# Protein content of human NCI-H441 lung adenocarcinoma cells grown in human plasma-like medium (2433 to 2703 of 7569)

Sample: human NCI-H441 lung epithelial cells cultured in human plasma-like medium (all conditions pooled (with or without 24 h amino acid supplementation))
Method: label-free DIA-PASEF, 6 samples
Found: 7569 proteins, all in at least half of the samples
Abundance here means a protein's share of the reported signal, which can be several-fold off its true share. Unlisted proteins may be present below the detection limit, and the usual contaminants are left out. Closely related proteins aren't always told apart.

gene,protein_name,amount (ppm),detected_in
OTUD6B,Deubiquitinase OTUD6B,60,6/6
TUBB4A,Tubulin beta-4A chain,60,4/6
HSDL1,Inactive hydroxysteroid dehydrogenase-like protein 1,60,6/6
PRKAG1,5'-AMP-activated protein kinase subunit gamma-1,60,6/6
KIF1B,Kinesin-like protein KIF1B,60,6/6
PIGT,GPI-anchor transamidase component PIGT,60,6/6
PDP1,"[Pyruvate dehydrogenase [acetyl-transferring]]-phosphatase 1, mitochondrial",60,6/6
CHMP4A,Charged multivesicular body protein 4a,59,6/6
NUP62,Nuclear pore glycoprotein p62,59,6/6
CORO7,Coronin-7,59,6/6
MRPS24,Small ribosomal subunit protein uS3m,59,6/6
PPP3R1,Calcineurin subunit B type 1,59,6/6
ARPC1A,Actin-related protein 2/3 complex subunit 1A,59,6/6
CTCF,Transcriptional repressor CTCF,59,6/6
NAPG,Gamma-soluble NSF attachment protein,59,6/6
MRPS9,Small ribosomal subunit protein uS9m,59,6/6
CLPX,"ATP-dependent clpX-like chaperone, mitochondrial",59,6/6
CSNK2A2,Casein kinase II subunit alpha',59,6/6
HDAC2,Histone deacetylase 2,59,6/6
NUP85,Nuclear pore complex protein Nup85,59,6/6
RAB32,Ras-related protein Rab-32,59,6/6
PTRHD1,Putative peptidyl-tRNA hydrolase PTRHD1,59,6/6
TMBIM1,Protein lifeguard 3,59,6/6
SCAMP2,Secretory carrier-associated membrane protein 2,59,6/6
VMP1,Vacuole membrane protein 1,59,6/6
PLCB3,"1-phosphatidylinositol 4,5-bisphosphate phosphodiesterase beta-3",59,6/6
NCOA5,Nuclear receptor coactivator 5,59,6/6
SH2D4A,SH2 domain-containing protein 4A,59,6/6
USP39,Ubiquitin carboxyl-terminal hydrolase 39,59,6/6
SUN1,SUN domain-containing protein 1,59,6/6
UTRN,Utrophin,59,6/6
KPNA1,Importin subunit alpha-5,59,6/6
PRPF31,U4/U6 small nuclear ribonucleoprotein Prp31,59,6/6
DNAJC13,DnaJ homolog subfamily C member 13,59,6/6
RAB5A,Ras-related protein Rab-5A,59,6/6
TMEM45B,Transmembrane protein 45B,59,6/6
GNL3L,Guanine nucleotide-binding protein-like 3-like protein,59,6/6
CYP51A1,Lanosterol 14-alpha demethylase,58,6/6
AKAP1,"A-kinase anchor protein 1, mitochondrial",58,6/6
AGL,Glycogen debranching enzyme,58,6/6
CFAP45,Cilia- and flagella-associated protein 45,58,6/6
SFT2D2,Vesicle transport protein SFT2B,58,6/6
DCTD,Deoxycytidylate deaminase,58,6/6
MAOA,Amine oxidase [flavin-containing] A,58,6/6
TMEM65,Transmembrane protein 65,58,6/6
BAZ1B,Tyrosine-protein kinase BAZ1B,58,6/6
ORMDL3,ORM1-like protein 3,58,6/6
KIF2A,Kinesin-like protein KIF2A,58,6/6
SEH1L,Nucleoporin SEH1,58,6/6
SSU72,RNA polymerase II subunit A C-terminal domain phosphatase SSU72,58,6/6
PCCB,"Propionyl-CoA carboxylase beta chain, mitochondrial",58,6/6
CRYBG1,Beta/gamma crystallin domain-containing protein 1,58,6/6
SIRT5,"NAD-dependent protein deacylase sirtuin-5, mitochondrial",58,6/6
UBLCP1,Ubiquitin-like domain-containing CTD phosphatase 1,58,6/6
RAB33B,Ras-related protein Rab-33B,58,6/6
DBR1,Lariat debranching enzyme,58,6/6
PLEKHA5,Pleckstrin homology domain-containing family A member 5,58,6/6
UTP14A,U3 small nucleolar RNA-associated protein 14 homolog A,58,6/6
TIMM22,Mitochondrial import inner membrane translocase subunit Tim22,58,6/6
CCDC134,Coiled-coil domain-containing protein 134,58,6/6
UQCC1,Ubiquinol-cytochrome c reductase complex assembly factor 1,58,6/6
RBM10,RNA-binding protein 10,58,6/6
GTF3C3,General transcription factor 3C polypeptide 3,58,6/6
GTF2F2,General transcription factor IIF subunit 2,58,6/6
FAM98A,Protein FAM98A,58,6/6
ENDOD1,Endonuclease domain-containing 1 protein,58,6/6
KDM2A,Lysine-specific demethylase 2A,58,6/6
PRKACA,cAMP-dependent protein kinase catalytic subunit alpha,58,6/6
NUDT9,"ADP-ribose pyrophosphatase, mitochondrial",58,6/6
BPHL,Serine hydrolase BPHL,58,6/6
MDN1,Midasin,58,6/6
BYSL,Bystin,58,6/6
CEACAM5,Cell adhesion molecule CEACAM5,58,6/6
STAT3,Signal transducer and activator of transcription 3,58,6/6
DUSP23,Dual specificity protein phosphatase 23,58,6/6
MMUT,"Methylmalonyl-CoA mutase, mitochondrial",58,6/6
GTF2F1,General transcription factor IIF subunit 1,58,6/6
DOCK5,Dedicator of cytokinesis protein 5,58,6/6
PRSS8,Prostasin,57,6/6
YTHDC1,YTH domain-containing protein 1,57,6/6
AACS,Acetoacetyl-CoA synthetase,57,6/6
SUCLA2,"Succinate--CoA ligase [ADP-forming] subunit beta, mitochondrial",57,6/6
WDHD1,WD repeat and HMG-box DNA-binding protein 1,57,6/6
KDELR2,ER lumen protein-retaining receptor 2,57,6/6
GUK1,Guanylate kinase,57,6/6
TLE3,Transducin-like enhancer protein 3,57,6/6
AP1S1,AP-1 complex subunit sigma-1A,57,6/6
PFDN4,Prefoldin subunit 4,57,6/6
ARMC10,Armadillo repeat-containing protein 10,57,6/6
UHRF1,E3 ubiquitin-protein ligase UHRF1,57,6/6
STRN,Striatin,57,6/6
LIMS1,LIM and senescent cell antigen-like-containing domain protein 1,57,6/6
SARG,Specifically androgen-regulated gene protein,57,6/6
RABGGTB,Geranylgeranyl transferase type-2 subunit beta,57,6/6
UBA5,Ubiquitin-like modifier-activating enzyme 5,57,6/6
RBMS2,"RNA-binding motif, single-stranded-interacting protein 2",57,6/6
SRSF4,Serine/arginine-rich splicing factor 4,57,6/6
GATD3,"Glutamine amidotransferase-like class 1 domain-containing protein 3, mitochondrial",57,6/6
IGBP1,Immunoglobulin-binding protein 1,57,6/6
NELFA,Negative elongation factor A,57,6/6
MYO1D,Unconventional myosin-Id,57,6/6
MRPL55,Large ribosomal subunit protein mL55,57,6/6
PDK1,"[Pyruvate dehydrogenase (acetyl-transferring)] kinase isozyme 1, mitochondrial",57,6/6
RNF20,E3 ubiquitin-protein ligase BRE1A,57,6/6
UBQLN2,Ubiquilin-2,57,6/6
GMPPA,Mannose-1-phosphate guanylyltransferase regulatory subunit alpha,57,6/6
NOP16,Nucleolar protein 16,57,6/6
ATG7,Ubiquitin-like modifier-activating enzyme ATG7,57,6/6
NRDC,Nardilysin,56,6/6
UBL4A,Ubiquitin-like protein 4A,56,6/6
HIP1R,Huntingtin-interacting protein 1-related protein,56,6/6
TXN2,"Thioredoxin, mitochondrial",56,6/6
RAP1B,Ras-related protein Rap-1b,56,6/6
INTS1,Integrator complex subunit 1,56,6/6
RTCA,RNA 3'-terminal phosphate cyclase,56,6/6
RCL1,RNA 3'-terminal phosphate cyclase-like protein,56,6/6
VAV1,Proto-oncogene vav,56,6/6
FAM114A1,Protein NOXP20,56,6/6
NDUFA5,NADH dehydrogenase [ubiquinone] 1 alpha subcomplex subunit 5,56,6/6
TM9SF1,Transmembrane 9 superfamily member 1,56,6/6
SEC24A,Protein transport protein Sec24A,56,6/6
MRPS31,Small ribosomal subunit protein mS31,56,6/6
ACSL1,Long-chain-fatty-acid--CoA ligase 1,56,6/6
THOC1,THO complex subunit 1,56,6/6
TRIQK,Triple QxxK/R motif-containing protein,56,6/6
HAX1,HCLS1-associated protein X-1,56,6/6
NXF1,Nuclear RNA export factor 1,56,6/6
THOC6,THO complex subunit 6,56,6/6
STAM,Signal transducing adapter molecule 1,56,6/6
ARGLU1,Arginine and glutamate-rich protein 1,56,6/6
RUFY1,RUN and FYVE domain-containing protein 1,56,6/6
FECH,"Ferrochelatase, mitochondrial",55,6/6
PHF6,PHD finger protein 6,55,6/6
RPRD1A,Regulation of nuclear pre-mRNA domain-containing protein 1A,55,6/6
CERS2,Ceramide synthase 2,55,6/6
GLG1,Golgi apparatus protein 1,55,6/6
RCN2,Reticulocalbin-2,55,6/6
FMR1,Fragile X messenger ribonucleoprotein 1,55,6/6
PGM3,Phosphoacetylglucosamine mutase,55,6/6
MTFP1,Mitochondrial fission process protein 1,55,6/6
MYO5C,Unconventional myosin-Vc,55,6/6
NKIRAS2,NF-kappa-B inhibitor-interacting Ras-like protein 2,55,6/6
TMEM214,Transmembrane protein 214,55,6/6
LAS1L,Ribosomal biogenesis protein LAS1L,55,6/6
PLPP3,Phospholipid phosphatase 3,55,6/6
CHMP1A,Charged multivesicular body protein 1a,55,6/6
CSTF1,Cleavage stimulation factor subunit 1,55,6/6
PRAF2,PRA1 family protein 2,55,6/6
AGRN,Agrin,55,6/6
BCKDHA,"2-oxoisovalerate dehydrogenase subunit alpha, mitochondrial",55,6/6
MRPS30,Large ribosomal subunit protein mL65,55,6/6
NDUFB9,NADH dehydrogenase [ubiquinone] 1 beta subcomplex subunit 9,55,6/6
PEA15,Astrocytic phosphoprotein PEA-15,55,6/6
ITGAV,Integrin alpha-V,55,6/6
ARFGEF2,Brefeldin A-inhibited guanine nucleotide-exchange protein 2,55,6/6
SLC7A1,High affinity cationic amino acid transporter 1,55,6/6
DDX50,ATP-dependent RNA helicase DDX50,55,6/6
QKI,KH domain-containing RNA-binding protein QKI,55,6/6
CLPTM1L,Lipid scramblase CLPTM1L,55,6/6
DPF2,Zinc finger protein ubi-d4,55,6/6
LRPAP1,Alpha-2-macroglobulin receptor-associated protein,55,6/6
SLC44A1,Choline transporter-like protein 1,54,6/6
EPN2,Epsin-2,54,6/6
ATL2,Atlastin-2,54,6/6
GPT2,Alanine aminotransferase 2,54,6/6
SPTBN2,"Spectrin beta chain, non-erythrocytic 2",54,6/6
CKB,Creatine kinase B-type,54,6/6
DIP2B,Disco-interacting protein 2 homolog B,54,6/6
CSTF2,Cleavage stimulation factor subunit 2,54,6/6
RIPK1,Receptor-interacting serine/threonine-protein kinase 1,54,6/6
ABCC1,Multidrug resistance-associated protein 1,54,6/6
LPCAT3,Lysophospholipid acyltransferase 5,54,6/6
CNOT10,CCR4-NOT transcription complex subunit 10,54,6/6
LIMCH1,LIM and calponin homology domains-containing protein 1,54,6/6
BNIP1,Vesicle transport protein SEC20,54,6/6
KDELR3,ER lumen protein-retaining receptor 3,54,6/6
WASHC5,WASH complex subunit 5,54,6/6
NKX2-1,Homeobox protein Nkx-2.1,54,6/6
ICMT,Protein-S-isoprenylcysteine O-methyltransferase,54,6/6
SEC24D,Protein transport protein Sec24D,54,6/6
OSBPL9,Oxysterol-binding protein-related protein 9,54,6/6
NIP7,60S ribosome subunit biogenesis protein NIP7 homolog,54,6/6
PPP1R13L,RelA-associated inhibitor,54,6/6
CDK7,Cyclin-dependent kinase 7,54,6/6
MRPS2,Small ribosomal subunit protein uS2m,54,6/6
NT5C,"5'(3')-deoxyribonucleotidase, cytosolic type",54,6/6
DBT,"Lipoamide acyltransferase component of branched-chain alpha-keto acid dehydrogenase complex, mitochondrial",54,6/6
SDAD1,Protein SDA1 homolog,54,6/6
NPTN,Neuroplastin,54,6/6
ANKHD1,Ankyrin repeat and KH domain-containing protein 1,54,6/6
CERS6,Ceramide synthase 6,54,6/6
AGPAT1,1-acyl-sn-glycerol-3-phosphate acyltransferase alpha,54,6/6
RPUSD3,Mitochondrial mRNA pseudouridine synthase RPUSD3,54,6/6
COA3,"Cytochrome c oxidase assembly factor 3 homolog, mitochondrial",53,6/6
RSF1,Remodeling and spacing factor 1,53,6/6
ME3,"NADP-dependent malic enzyme, mitochondrial",53,6/6
KMT2D,Histone-lysine N-methyltransferase 2D,53,6/6
ATP2C1,Calcium-transporting ATPase type 2C member 1,53,6/6
ALG5,Dolichyl-phosphate beta-glucosyltransferase,53,6/6
NCDN,Neurochondrin,53,6/6
DDX52,Probable ATP-dependent RNA helicase DDX52,53,6/6
CTR9,RNA polymerase-associated protein CTR9 homolog,53,6/6
TP53RK,EKC/KEOPS complex subunit TP53RK,53,6/6
CUL4A,Cullin-4A,53,6/6
YLPM1,YLP motif-containing protein 1,53,6/6
UBAP2,Ubiquitin-associated protein 2,53,6/6
POLR1B,DNA-directed RNA polymerase I subunit RPA2,53,6/6
SNTB1,Beta-1-syntrophin,53,6/6
AP2A2,AP-2 complex subunit alpha-2,53,6/6
LARP7,La-related protein 7,53,6/6
APP,Amyloid-beta precursor protein,53,6/6
TPMT,Thiopurine S-methyltransferase,53,6/6
RBBP5,Retinoblastoma-binding protein 5,53,6/6
IKBIP,Inhibitor of nuclear factor kappa-B kinase-interacting protein,53,6/6
GNL2,Nucleolar GTP-binding protein 2,53,6/6
ARPP19,cAMP-regulated phosphoprotein 19,53,6/6
C1GALT1,Glycoprotein-N-acetylgalactosamine 3-beta-galactosyltransferase 1,53,6/6
AGO2,Protein argonaute-2,53,6/6
KIFBP,KIF-binding protein,53,6/6
SDR16C5,Epidermal retinol dehydrogenase 2,53,6/6
ILK,Scaffold protein ILK,53,6/6
ATG5,Autophagy protein 5,53,6/6
THUMPD3,tRNA (guanine(6)-N(2))-methyltransferase THUMP3,53,6/6
SNX3,Sorting nexin-3,53,6/6
NKRF,NF-kappa-B-repressing factor,53,6/6
AHNAK2,Protein AHNAK2,53,6/6
ZNF326,DBIRD complex subunit ZNF326,53,6/6
VPS51,Vacuolar protein sorting-associated protein 51 homolog,53,6/6
GADD45GIP1,Large ribosomal subunit protein mL64,53,6/6
ARFGAP2,ADP-ribosylation factor GTPase-activating protein 2,52,6/6
PREPL,Prolyl endopeptidase-like,52,6/6
RBMS1,"RNA-binding motif, single-stranded-interacting protein 1",52,6/6
SMARCE1,SWI/SNF-related matrix-associated actin-dependent regulator of chromatin subfamily E member 1,52,6/6
TFB2M,"Dimethyladenosine transferase 2, mitochondrial",52,6/6
ACAD10,Acyl-CoA dehydrogenase family member 10,52,6/6
NRM,Nurim,52,6/6
PPP4R3A,Serine/threonine-protein phosphatase 4 regulatory subunit 3A,52,6/6
TXNRD2,"Thioredoxin reductase 2, mitochondrial",52,6/6
ST3GAL1,"CMP-N-acetylneuraminate-beta-galactosamide-alpha-2,3-sialyltransferase 1",52,6/6
MRPL48,Large ribosomal subunit protein mL48,52,6/6
NEMF,Ribosome quality control complex subunit NEMF,52,6/6
COG2,Conserved oligomeric Golgi complex subunit 2,52,6/6
NUBP1,Cytosolic Fe-S cluster assembly factor NUBP1,52,6/6
TBCC,Tubulin-specific chaperone C,52,6/6
PEPD,Xaa-Pro dipeptidase,52,6/6
DGUOK,"Deoxyguanosine kinase, mitochondrial",52,6/6
KIF4A,Chromosome-associated kinesin KIF4A,52,6/6
FAM83H,Protein FAM83H,52,6/6
UTP23,rRNA-processing protein UTP23 homolog,52,6/6
STAG2,Cohesin subunit SA-2,52,6/6
SMARCD2,SWI/SNF-related matrix-associated actin-dependent regulator of chromatin subfamily D member 2,52,6/6
NDUFC2,NADH dehydrogenase [ubiquinone] 1 subunit C2,52,6/6
KLC2,Kinesin light chain 2,52,6/6
MAPKAPK3,MAP kinase-activated protein kinase 3,52,6/6
YTHDF2,YTH domain-containing family protein 2,52,6/6
MAGT1,Dolichyl-diphosphooligosaccharide--protein glycosyltransferase subunit MAGT1,52,6/6
TBCE,Tubulin-specific chaperone E,52,6/6
SH3PXD2B,SH3 and PX domain-containing protein 2B,52,6/6
NOL6,Nucleolar protein 6,52,6/6
MYO5B,Unconventional myosin-Vb,52,6/6
NOL7,U3 small nucleolar RNA-associated protein NOL7,52,6/6
DNASE2,Deoxyribonuclease-2-alpha,52,6/6
BPNT2,"Golgi-resident adenosine 3',5'-bisphosphate 3'-phosphatase",52,6/6
SPINT1,Kunitz-type protease inhibitor 1,52,6/6
MFN1,Mitofusin-1,51,6/6
TGOLN2,Trans-Golgi network integral membrane protein 2,51,6/6
ELAC2,Zinc phosphodiesterase ELAC protein 2,51,6/6
EMC7,Endoplasmic reticulum membrane protein complex subunit 7,51,6/6
SELENOT,Thioredoxin reductase-like selenoprotein T,51,6/6
PDCL3,Phosducin-like protein 3,51,6/6
VEZF1,Vascular endothelial zinc finger 1,51,6/6